Triticum aestivum Ribosomal protein (LOC123079832)

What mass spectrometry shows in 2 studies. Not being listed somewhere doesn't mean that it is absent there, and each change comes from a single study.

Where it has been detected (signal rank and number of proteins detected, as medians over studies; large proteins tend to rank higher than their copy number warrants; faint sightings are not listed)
root  rank 210 of 6100 (1 study)
leaf  rank 490 of 4100 (1 study)

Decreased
drought (20% PEG-6000, 8 days) vs control, in leaves of hydroponically grown wheat seedlings (cultivar Leningradskaya 6): 1.9× (n=3)